## Ferric-chelate reductase 1 (Frrs1), Rattus norvegicus

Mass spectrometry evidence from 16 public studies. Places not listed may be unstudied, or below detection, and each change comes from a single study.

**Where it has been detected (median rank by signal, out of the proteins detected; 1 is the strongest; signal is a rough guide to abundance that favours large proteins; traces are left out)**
NR8383 cells [rank 640 of 6000 (1 study)]
kidney tubules [rank 720 of 5900 (1 study)]
kidney [rank 900 of 7300 (3 studies, 430 to 1000)]
Sertoli cells [rank 1300 of 4400 (1 study)]
bone marrow mesenchymal stromal cells [rank 2000 of 7300 (1 study)]
cardiomyocyte-neuron co-culture [rank 1100 of 2500 (1 study)]
liver [rank 1600 of 4100 (5 studies, 760 to 2400)]
glomerulus [rank 2400 of 6200 (1 study)]
PC12 cells [rank 2200 of 3900 (1 study)]
heart [rank 3900 of 6500 (2 studies, 3200 to 4700)]

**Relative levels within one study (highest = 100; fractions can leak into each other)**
kidney 100, lung 7, testis 4
tumor cell spheroids 100, microvascular fragment spheroids 75, angiotumoroids 26

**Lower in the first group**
angiotumoroids of primary rat breast tumor cells co-cultured with adipose-derived microvascular fragments in low-attachment culture vs spheroids of primary rat breast tumor cells grown in low-attachment culture; angiotumoroid (tumor cells plus microvascular fragments) vs tumor cell spheroid: 3.2x (n=4)
angiotumoroids of primary rat breast tumor cells co-cultured with adipose-derived microvascular fragments in low-attachment culture vs spheroids of rat adipose-derived microvascular fragments grown in low-attachment culture; angiotumoroid (tumor cells plus microvascular fragments) vs microvascular fragment spheroid: 2.6x (n=4)
colonic epithelial cells isolated from male Wistar Munich rats; bile acid diet (1% w/w, 10 days) vs control diet: 1.5x (n=5)

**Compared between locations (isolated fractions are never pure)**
Rattus norvegicus; tubules vs glomeruli, after ex vivo perifusion: 8.3x higher (n=3)
Rattus norvegicus; lung vs kidney: 14x lower (n=4)
Rattus norvegicus; testis vs kidney: 24x lower (n=4)